# PCNA (Proliferating cell nuclear antigen) in Drosophila melanogaster [P17917]

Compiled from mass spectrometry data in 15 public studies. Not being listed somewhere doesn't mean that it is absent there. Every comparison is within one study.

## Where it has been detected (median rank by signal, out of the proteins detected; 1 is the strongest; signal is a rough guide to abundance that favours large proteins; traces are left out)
preblastoderm embryo extract — rank 94 of 2500 (1 study)
embryo — rank 190 of 1600 (1 study)
S2 cells — rank 270 of 1400 (1 study)
S2 cells (Drosophila melanogaster with Cricket paralysis virus) — rank 270 of 1400 (1 study)
S2R+ cells — rank 560 of 4200 (1 study)
prepupa — rank 2900 of 6900 (1 study)
whole body — rank 2600 of 4900 (2 studies, 900 to 4400)
testis — rank 3000 of 5700 (1 study)

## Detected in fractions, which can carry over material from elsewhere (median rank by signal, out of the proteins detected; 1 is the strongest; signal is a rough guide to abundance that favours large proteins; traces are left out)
embryo, nucleus — rank 150 of 3600 (1 study)
L2-4 cells, cytoplasm — rank 170 of 3300 (1 study)
L2-4 cells, chromatin — rank 220 of 3400 (1 study)
L2-4 cells, membranes — rank 310 of 3900 (1 study)
L2-4 cells, soluble nuclear extract — rank 340 of 3800 (1 study)
ovarian somatic cells, chromatin — rank 200 of 690 (1 study)
Kc167 cells, nucleus — rank 620 of 3600 (1 study)
L2-4 cells, final pellet — rank 950 of 3300 (1 study)

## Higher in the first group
P. entomophila infection (16 h) vs uninfected — dissected guts of adult male Drosophila melanogaster — quantified only in male 16 h infected (n=5)
P. entomophila infection (16 h) vs uninfected — dissected guts of adult female Drosophila melanogaster — 4.1× (n=5)

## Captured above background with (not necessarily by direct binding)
anti-dCoREST pull-down vs IgG control — anti-dCoREST pull-downs from nuclear extracts of Drosophila melanogaster S2 cells — 9.7× (n=4)

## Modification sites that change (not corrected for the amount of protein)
K254 SUMOylation (diGly remnant on lysine) (P17917): 6xHis-SUMO-TR pull-down vs wild-type control pull-down — ovaries of adult Drosophila melanogaster, Ni-affinity purified and K-GG enriched — quantified only in His-SUMO (n=3)